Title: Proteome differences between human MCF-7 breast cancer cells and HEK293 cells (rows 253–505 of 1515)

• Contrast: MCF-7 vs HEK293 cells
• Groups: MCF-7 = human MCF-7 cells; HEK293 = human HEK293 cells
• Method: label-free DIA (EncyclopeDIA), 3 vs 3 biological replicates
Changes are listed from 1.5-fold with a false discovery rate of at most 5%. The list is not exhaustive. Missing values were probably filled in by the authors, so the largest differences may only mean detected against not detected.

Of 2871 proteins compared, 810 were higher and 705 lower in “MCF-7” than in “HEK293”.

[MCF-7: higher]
• Methylcrotonoyl-CoA carboxylase subunit alpha, mitochondrial (MCCC1) [Q96RQ3] — 7.7-fold
• Membrane-bound acylglycerophosphatidylinositol O-acyltransferase MBOAT7 (MBOAT7) [Q96N66] — 7.7-fold
• Protein TANC2 (TANC2) [Q9HCD6] — 7.6-fold
• Tumor protein D54 (TPD52L2) [O43399] — 7.4-fold
• Carbonic anhydrase 2 (CA2) [P00918] — 7.3-fold
• RNA-binding protein 47 (RBM47) [A0AV96] — 7.3-fold
• 2-iminobutanoate/2-iminopropanoate deaminase (RIDA) [P52758] — 7.2-fold
• Squalene monooxygenase (SQLE) [Q14534] — 7.2-fold
• Glycerol-3-phosphate dehydrogenase 1-like protein (GPD1L) [Q8N335] — 7.2-fold
• Ribosomal protein S6 kinase beta-1 (RPS6KB1) [P23443] — 6.9-fold
• Phosphomannomutase 2 (PMM2) [O15305] — 6.7-fold
• 3-ketoacyl-CoA thiolase, peroxisomal (ACAA1) [P09110] — 6.6-fold
• Triokinase/FMN cyclase (TKFC) [Q3LXA3] — 6.6-fold
• Laminin subunit alpha-5 (LAMA5) [O15230] — 6.5-fold
• Neuroblast differentiation-associated protein AHNAK (AHNAK) [Q09666] — 6.5-fold
• Lysophosphatidylserine lipase ABHD12 (ABHD12) [Q8N2K0] — 6.5-fold
• Cadherin EGF LAG seven-pass G-type receptor 2 (CELSR2) [Q9HCU4] — 6.4-fold
• Gigaxonin (GAN) [Q9H2C0] — 6.4-fold
• Aspartyl aminopeptidase (DNPEP) [Q9ULA0] — 6.4-fold
• Haloacid dehalogenase-like hydrolase domain-containing protein 3 (HDHD3) [Q9BSH5] — 6.3-fold
• Basal cell adhesion molecule (BCAM) [P50895] — 6.3-fold
• Vasodilator-stimulated phosphoprotein (VASP) [P50552] — 6.3-fold
• Plasma membrane calcium-transporting ATPase 4 (ATP2B4) [P23634] — 6.2-fold
• Pyruvate dehydrogenase phosphatase regulatory subunit, mitochondrial (PDPR) [Q8NCN5] — 6.2-fold
• Probable bifunctional dTTP/UTP pyrophosphatase/methyltransferase protein (ASMTL) [O95671] — 6.2-fold
• Conserved oligomeric Golgi complex subunit 3 (COG3) [Q96JB2] — 6.1-fold
• Derlin-1 (DERL1) [Q9BUN8] — 6.1-fold
• Annexin A9 (ANXA9) [O76027] — 6-fold
• Protein HTATIP2 (HTATIP2) [Q9BUP3] — 5.9-fold
• Macrophage-capping protein (CAPG) [P40121] — 5.9-fold
• Protein NOXP20 (FAM114A1) [Q8IWE2] — 5.9-fold
• Conserved oligomeric Golgi complex subunit 4 (COG4) [Q9H9E3] — 5.8-fold
• Serine protease 23 (PRSS23) [O95084] — 5.8-fold
• Serine/threonine-protein kinase MRCK beta (CDC42BPB) [Q9Y5S2] — 5.8-fold
• Glutathione S-transferase Mu 3 (GSTM3) [P21266] — 5.8-fold
• 1-phosphatidylinositol 4,5-bisphosphate phosphodiesterase beta-3 (PLCB3) [Q01970] — 5.8-fold
• Mitogen-activated protein kinase 3 (MAPK3) [P27361] — 5.8-fold
• Prostaglandin reductase 1 (PTGR1) [Q14914] — 5.8-fold
• E3 ubiquitin-protein ligase TRIM33 (TRIM33) [Q9UPN9] — 5.7-fold
• Saccharopine dehydrogenase-like oxidoreductase (SCCPDH) [Q8NBX0] — 5.7-fold
• Protein Niban 2 (NIBAN2) [Q96TA1] — 5.6-fold
• Putative Ras-related protein Rab-1C (RAB1C) [Q92928] — 5.6-fold
• Atlastin-3 (ATL3) [Q6DD88] — 5.5-fold
• Cystatin-C (CST3) [P01034] — 5.5-fold
• Isocitrate dehydrogenase [NADP] cytoplasmic (IDH1) [O75874] — 5.5-fold
• Hydroxymethylglutaryl-CoA lyase, mitochondrial (HMGCL) [P35914] — 5.4-fold
• Ceramide synthase 2 (CERS2) [Q96G23] — 5.4-fold
• Isochorismatase domain-containing protein 2 (ISOC2) [Q96AB3] — 5.4-fold
• Methylmalonate-semialdehyde/malonate-semialdehyde dehydrogenase [acylating], mitochondrial (ALDH6A1) [Q02252] — 5.4-fold
• CCA tRNA nucleotidyltransferase 1, mitochondrial (TRNT1) [Q96Q11] — 5.3-fold
• Armadillo repeat-containing protein 10 (ARMC10) [Q8N2F6] — 5.3-fold
• Proteasome activator complex subunit 2 (PSME2) [Q9UL46] — 5.3-fold
• Calpain-1 catalytic subunit (CAPN1) [P07384] — 5.3-fold
• EF-hand domain-containing protein D2 (EFHD2) [Q96C19] — 5.3-fold
• Protein NDRG1 (NDRG1) [Q92597] — 5.2-fold
• UPF0598 protein C8orf82 (C8orf82) [Q6P1X6] — 5.2-fold
• Clusterin (CLU) [P10909] — 5.2-fold
• Tyrosine-protein phosphatase non-receptor type 1 (PTPN1) [P18031] — 5.2-fold
• Ubiquitin carboxyl-terminal hydrolase 6 (USP6) [P35125] — 5.2-fold
• STAM-binding protein (STAMBP) [O95630] — 5.1-fold
• Retinoic acid receptor RXR-alpha (RXRA) [P19793] — 5.1-fold
• PDZ and LIM domain protein 7 (PDLIM7) [Q9NR12] — 5-fold
• cAMP-dependent protein kinase inhibitor beta (PKIB) [Q9C010] — 5-fold
• Proteasome activator complex subunit 1 (PSME1) [Q06323] — 4.9-fold
• Inositol-tetrakisphosphate 1-kinase (ITPK1) [Q13572] — 4.9-fold
• 26S proteasome non-ATPase regulatory subunit 5 (PSMD5) [Q16401] — 4.9-fold
• 3-oxoacyl-[acyl-carrier-protein] synthase, mitochondrial (OXSM) [Q9NWU1] — 4.9-fold
• CCAAT/enhancer-binding protein beta (CEBPB) [P17676] — 4.9-fold
• Ubiquitin carboxyl-terminal hydrolase 8 (USP8) [P40818] — 4.9-fold
• Glycogen phosphorylase, brain form (PYGB) [P11216] — 4.8-fold
• GDP-L-fucose synthase (GFUS) [Q13630] — 4.7-fold
• N-acetylneuraminate-9-phosphate synthase (NANS) [Q9NR45] — 4.7-fold
• Nucleolar protein 9 (NOP9) [Q86U38] — 4.7-fold
• Sulfide:quinone oxidoreductase, mitochondrial (SQOR) [Q9Y6N5] — 4.7-fold
• NudC domain-containing protein 1 (NUDCD1) [Q96RS6] — 4.6-fold
• 7-dehydrocholesterol reductase (DHCR7) [Q9UBM7] — 4.6-fold
• Medium-chain acyl-CoA ligase ACSF2, mitochondrial (ACSF2) [Q96CM8] — 4.6-fold
• Cystatin-B (CSTB) [P04080] — 4.6-fold
• Protein kinase C delta type (PRKCD) [Q05655] — 4.6-fold
• Mitochondrial fission 1 protein (FIS1) [Q9Y3D6] — 4.5-fold
• Golgin subfamily A member 5 (GOLGA5) [Q8TBA6] — 4.5-fold
• Delta(24)-sterol reductase (DHCR24) [Q15392] — 4.5-fold
• Thymosin beta-4 (TMSB4X) [P62328] — 4.5-fold
• Regulator of microtubule dynamics protein 1 (RMDN1) [Q96DB5] — 4.5-fold
• Kinesin-like protein KIF21A (KIF21A) [Q7Z4S6] — 4.5-fold
• Acyl-CoA-binding domain-containing protein 5 (ACBD5) [Q5T8D3] — 4.4-fold
• Delta-aminolevulinic acid dehydratase (ALAD) [P13716] — 4.4-fold
• Thiosulfate sulfurtransferase (TST) [Q16762] — 4.4-fold
• Guanine nucleotide exchange factor VAV2 (VAV2) [P52735] — 4.4-fold
• Echinoderm microtubule-associated protein-like 2 (EML2) [O95834] — 4.3-fold
• Vesicle-associated membrane protein-associated protein B/C (VAPB) [O95292] — 4.3-fold
• Procathepsin L (CTSL) [P07711] — 4.3-fold
• Rho GTPase-activating protein 1 (ARHGAP1) [Q07960] — 4.3-fold
• TOM1-like protein 2 (TOM1L2) [Q6ZVM7] — 4.2-fold
• RNA-binding protein with multiple splicing (RBPMS) [Q93062] — 4.2-fold
• Pyridoxal-dependent decarboxylase domain-containing protein 1 (PDXDC1) [Q6P996] — 4.2-fold
• Dipeptidyl peptidase 3 (DPP3) [Q9NY33] — 4.2-fold
• Dehydrogenase/reductase SDR family member 7 (DHRS7) [Q9Y394] — 4.2-fold
• Cathepsin B (CTSB) [P07858] — 4.2-fold
• Death-inducer obliterator 1 (DIDO1) [Q9BTC0] — 4.2-fold
• Lanosterol synthase (LSS) [P48449] — 4.2-fold
• Succinate dehydrogenase assembly factor 2, mitochondrial (SDHAF2) [Q9NX18] — 4.1-fold
• Ras-related protein Rab-3A (RAB3A) [P20336] — 4.1-fold
• Sepiapterin reductase (SPR) [P35270] — 4.1-fold
• E3 ubiquitin-protein ligase RNF114 (RNF114) [Q9Y508] — 4.1-fold
• UV excision repair protein RAD23 homolog B (RAD23B) [P54727] — 4.1-fold
• Protein NipSnap homolog 1 (NIPSNAP1) [Q9BPW8] — 4-fold
• L-2-hydroxyglutarate dehydrogenase, mitochondrial (L2HGDH) [Q9H9P8] — 4-fold
• Sodium/potassium-transporting ATPase subunit beta-1 (ATP1B1) [P05026] — 4-fold
• Radixin (RDX) [P35241] — 4-fold
• Surfeit locus protein 4 (SURF4) [O15260] — 4-fold
• Unconventional myosin-Vc (MYO5C) [Q9NQX4] — 4-fold
• Bifunctional 3'-phosphoadenosine 5'-phosphosulfate synthase 2 (PAPSS2) [O95340] — 4-fold
• Peroxiredoxin-5, mitochondrial (PRDX5) [P30044] — 4-fold
• Isovaleryl-CoA dehydrogenase, mitochondrial (IVD) [P26440] — 4-fold
• Prostaglandin E synthase 2 (PTGES2) [Q9H7Z7] — 3.9-fold
• Dynamin-like GTPase OPA1, mitochondrial (OPA1) [O60313] — 3.9-fold
• Malonyl-CoA decarboxylase, mitochondrial (MLYCD) [O95822] — 3.9-fold
• Caskin-2 (CASKIN2) [Q8WXE0] — 3.9-fold
• Ankyrin-3 (ANK3) [Q12955] — 3.9-fold
• Protein PAXX (PAXX) [Q9BUH6] — 3.9-fold
• Calcineurin B homologous protein 1 (CHP1) [Q99653] — 3.9-fold
• Phosphatidylglycerophosphatase and protein-tyrosine phosphatase 1 (PTPMT1) [Q8WUK0] — 3.9-fold
• Haloacid dehalogenase-like hydrolase domain-containing 5 (HDHD5) [Q9BXW7] — 3.8-fold
• Alpha-N-acetylglucosaminidase (NAGLU) [P54802] — 3.8-fold
• Neutral cholesterol ester hydrolase 1 (NCEH1) [Q6PIU2] — 3.8-fold
• Putative protein-lysine deacylase ABHD14B (ABHD14B) [Q96IU4] — 3.8-fold

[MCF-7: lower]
• Centrosomal protein of 55 kDa (CEP55) [Q53EZ4] — 4-fold
• Glomulin (GLMN) [Q92990] — 4-fold
• PHD finger protein 6 (PHF6) [Q8IWS0] — 4-fold
• Plastin-2 (LCP1) [P13796] — 3.9-fold
• RAB7A-interacting MON1-CCZ1 complex subunit 1 (RIMOC1) [A6NDU8] — 3.9-fold
• Multiple inositol polyphosphate phosphatase 1 (MINPP1) [Q9UNW1] — 3.9-fold
• Protein kinase C alpha type (PRKCA) [P17252] — 3.8-fold
• Bystin (BYSL) [Q13895] — 3.8-fold
• Signal recognition particle 19 kDa protein (SRP19) [P09132] — 3.8-fold
• DBIRD complex subunit ZNF326 (ZNF326) [Q5BKZ1] — 3.8-fold
• Myopalladin (MYPN) [Q86TC9] — 3.8-fold
• Cation-independent mannose-6-phosphate receptor (IGF2R) [P11717] — 3.8-fold
• Transducin-like enhancer protein 3 (TLE3) [Q04726] — 3.7-fold
• UDP-N-acetylhexosamine pyrophosphorylase (UAP1) [Q16222] — 3.7-fold
• Polyadenylate-binding protein 4 (PABPC4) [Q13310] — 3.7-fold
• Cyclin-dependent kinase 1 (CDK1) [P06493] — 3.7-fold
• Kinesin-like protein KIF23 (KIF23) [Q02241] — 3.7-fold
• Methionine synthase reductase (MTRR) [Q9UBK8] — 3.7-fold
• Pachytene checkpoint protein 2 homolog (TRIP13) [Q15645] — 3.7-fold
• DNA-directed RNA polymerase, mitochondrial (POLRMT) [O00411] — 3.7-fold
• STE20-like serine/threonine-protein kinase (SLK) [Q9H2G2] — 3.6-fold
• Laminin subunit gamma-1 (LAMC1) [P11047] — 3.6-fold
• DNA polymerase alpha catalytic subunit (POLA1) [P09884] — 3.6-fold
• Thimet oligopeptidase (THOP1) [P52888] — 3.6-fold
• Dynein axonemal assembly factor 10 (DNAAF10) [Q96MX6] — 3.6-fold
• Immunity-related GTPase family Q protein (IRGQ) [Q8WZA9] — 3.5-fold
• DNA primase large subunit (PRIM2) [P49643] — 3.5-fold
• Dedicator of cytokinesis protein 7 (DOCK7) [Q96N67] — 3.5-fold
• DCC-interacting protein 13-alpha (APPL1) [Q9UKG1] — 3.4-fold
• Peptidyl-prolyl cis-trans isomerase NIMA-interacting 4 (PIN4) [Q9Y237] — 3.4-fold
• Phosphoserine phosphatase (PSPH) [P78330] — 3.4-fold
• Acetyl-CoA acetyltransferase, mitochondrial (ACAT1) [P24752] — 3.4-fold
• Microtubule-associated protein 1S (MAP1S) [Q66K74] — 3.3-fold
• Synaptosomal-associated protein 23 (SNAP23) [O00161] — 3.3-fold
• Endothelial protein C receptor (PROCR) [Q9UNN8] — 3.3-fold
• Heat shock-related 70 kDa protein 2 (HSPA2) [P54652] — 3.3-fold
• Tubulin-specific chaperone E (TBCE) [Q15813] — 3.3-fold
• Band 4.1-like protein 2 (EPB41L2) [O43491] — 3.2-fold
• Pre-rRNA-processing protein TSR1 homolog (TSR1) [Q2NL82] — 3.2-fold
• Acetyl-CoA carboxylase 2 (ACACB) [O00763] — 3.2-fold
• Prolyl 3-hydroxylase 1 (P3H1) [Q32P28] — 3.2-fold
• Proliferation marker protein Ki-67 (MKI67) [P46013] — 3.2-fold
• RNA-binding protein 34 (RBM34) [P42696] — 3.2-fold
• Probable ATP-dependent RNA helicase DDX20 (DDX20) [Q9UHI6] — 3.2-fold
• SURP and G-patch domain-containing protein 2 (SUGP2) [Q8IX01] — 3.2-fold
• Myb-binding protein 1A (MYBBP1A) [Q9BQG0] — 3.2-fold
• Mini-chromosome maintenance complex-binding protein (MCMBP) [Q9BTE3] — 3.1-fold
• SWI/SNF complex subunit SMARCC1 (SMARCC1) [Q92922] — 3.1-fold
• Integrin alpha-6 (ITGA6) [P23229] — 3.1-fold
• Peptidyl-prolyl cis-trans isomerase-like 4 (PPIL4) [Q8WUA2] — 3.1-fold
• Far upstream element-binding protein 2 (KHSRP) [Q92945] — 3-fold
• Drebrin (DBN1) [Q16643] — 3-fold
• Heat shock 70 kDa protein 13 (HSPA13) [P48723] — 3-fold
• Cytoskeleton-associated protein 2 (CKAP2) [Q8WWK9] — 3-fold
• 5'-nucleotidase domain-containing protein 2 (NT5DC2) [Q9H857] — 3-fold
• Nuclear valosin-containing protein-like (NVL) [O15381] — 3-fold
• Importin-5 (IPO5) [O00410] — 3-fold
• Histone H1.4 (H1-4) [P10412] — 3-fold
• Polymerase delta-interacting protein 3 (POLDIP3) [Q9BY77] — 3-fold
• Tubulin-folding cofactor B (TBCB) [Q99426] — 3-fold
• Uroporphyrinogen decarboxylase (UROD) [P06132] — 3-fold
• mRNA-capping enzyme (RNGTT) [O60942] — 3-fold
• Nucleoporin Nup43 (NUP43) [Q8NFH3] — 2.9-fold
• Adenylosuccinate synthetase isozyme 2 (ADSS2) [P30520] — 2.9-fold
• Condensin complex subunit 3 (NCAPG) [Q9BPX3] — 2.9-fold
• RNA-binding protein PNO1 (PNO1) [Q9NRX1] — 2.9-fold
• Alanine--tRNA ligase, mitochondrial (AARS2) [Q5JTZ9] — 2.9-fold
• Golgi integral membrane protein 4 (GOLIM4) [O00461] — 2.9-fold
• HEAT repeat-containing protein 3 (HEATR3) [Q7Z4Q2] — 2.9-fold
• SWI/SNF-related matrix-associated actin-dependent regulator of chromatin subfamily D member 1 (SMARCD1) [Q96GM5] — 2.9-fold
• Kinesin-like protein KIF2C (KIF2C) [Q99661] — 2.9-fold
• Threonine--tRNA ligase 1, cytoplasmic (TARS1) [P26639] — 2.9-fold
• Midasin (MDN1) [Q9NU22] — 2.9-fold
• Deoxynucleotidyltransferase terminal-interacting protein 2 (DNTTIP2) [Q5QJE6] — 2.8-fold
• Peptidyl-prolyl cis-trans isomerase NIMA-interacting 1 (PIN1) [Q13526] — 2.8-fold
• Tetratricopeptide repeat protein 4 (TTC4) [O95801] — 2.8-fold
• KIF-binding protein (KIFBP) [Q96EK5] — 2.8-fold
• Basigin (BSG) [P35613] — 2.8-fold
• tRNA (guanine(26)-N(2))-dimethyltransferase (TRMT1) [Q9NXH9] — 2.8-fold
• Acetyl-CoA acetyltransferase, cytosolic (ACAT2) [Q9BWD1] — 2.8-fold
• Ubiquitin-conjugating enzyme E2 S (UBE2S) [Q16763] — 2.8-fold
• PC4 and SFRS1-interacting protein (PSIP1) [O75475] — 2.8-fold
• Fanconi anemia group D2 protein (FANCD2) [Q9BXW9] — 2.8-fold
• HLA class I histocompatibility antigen, A alpha chain (HLA-A) [P04439] — 2.8-fold
• Syntaxin-7 (STX7) [O15400] — 2.8-fold
• Eukaryotic translation initiation factor 1A, Y-chromosomal (EIF1AY) [O14602] — 2.8-fold
• Long-chain-fatty-acid--CoA ligase 4 (ACSL4) [O60488] — 2.8-fold
• TBC1 domain family member 4 (TBC1D4) [O60343] — 2.8-fold
• Ubiquitin-like protein 5 (UBL5) [Q9BZL1] — 2.8-fold
• TATA-binding protein-associated factor 172 (BTAF1) [O14981] — 2.7-fold
• Chloride intracellular channel protein 4 (CLIC4) [Q9Y696] — 2.7-fold
• U3 small nucleolar RNA-associated protein 6 homolog (UTP6) [Q9NYH9] — 2.7-fold
• Deoxyuridine 5'-triphosphate nucleotidohydrolase, mitochondrial (DUT) [P33316] — 2.7-fold
• Helicase MOV-10 (MOV10) [Q9HCE1] — 2.7-fold
• Sulfotransferase 1A3 (SULT1A3) [P0DMM9] — 2.7-fold
• RNA 3'-terminal phosphate cyclase (RTCA) [O00442] — 2.7-fold
• Inositol monophosphatase 1 (IMPA1) [P29218] — 2.7-fold
• ATP-dependent RNA helicase DHX30 (DHX30) [Q7L2E3] — 2.7-fold
• Transcription elongation factor SPT5 (SUPT5H) [O00267] — 2.7-fold
• NADH dehydrogenase [ubiquinone] 1 alpha subcomplex assembly factor 3 (NDUFAF3) [Q9BU61] — 2.7-fold
• N-alpha-acetyltransferase 25, NatB auxiliary subunit (NAA25) [Q14CX7] — 2.7-fold
• Cysteine and histidine-rich domain-containing protein 1 (CHORDC1) [Q9UHD1] — 2.7-fold
• Prothymosin alpha (PTMA) [P06454] — 2.7-fold
• N-alpha-acetyltransferase 10 (NAA10) [P41227] — 2.7-fold
• Protein 4.1 (EPB41) [P11171] — 2.7-fold
• Spartin (SPART) [Q8N0X7] — 2.7-fold
• Lysosomal Pro-X carboxypeptidase (PRCP) [P42785] — 2.7-fold
• Hydroxymethylglutaryl-CoA synthase, cytoplasmic (HMGCS1) [Q01581] — 2.7-fold
• Protein AAR2 homolog (AAR2) [Q9Y312] — 2.7-fold
• Tubulin gamma-1 chain (TUBG1) [P23258] — 2.6-fold
• Calpain-2 catalytic subunit (CAPN2) [P17655] — 2.6-fold
• Leucine-rich repeat-containing protein 41 (LRRC41) [Q15345] — 2.6-fold
• Chromosome-associated kinesin KIF4A (KIF4A) [O95239] — 2.6-fold
• Rab3 GTPase-activating protein non-catalytic subunit (RAB3GAP2) [Q9H2M9] — 2.6-fold
• Ribosomal RNA processing protein 1 homolog B (RRP1B) [Q14684] — 2.6-fold
• Fanconi anemia group I protein (FANCI) [Q9NVI1] — 2.6-fold
• Threonine--tRNA ligase 2, cytoplasmic (TARS3) [A2RTX5] — 2.6-fold
• Intron Large complex component GCFC2 (GCFC2) [P16383] — 2.6-fold
• Flotillin-2 (FLOT2) [Q14254] — 2.6-fold
• Complement component 1 Q subcomponent-binding protein, mitochondrial (C1QBP) [Q07021] — 2.6-fold
• Armadillo repeat-containing protein 6 (ARMC6) [Q6NXE6] — 2.6-fold
• Nucleolar complex protein 3 homolog (NOC3L) [Q8WTT2] — 2.6-fold
• Glutamate--cysteine ligase regulatory subunit (GCLM) [P48507] — 2.6-fold
• BRCA2 and CDKN1A-interacting protein (BCCIP) [Q9P287] — 2.6-fold
• Gamma-tubulin complex component 2 (TUBGCP2) [Q9BSJ2] — 2.6-fold
• Transgelin-2 (TAGLN2) [P37802] — 2.6-fold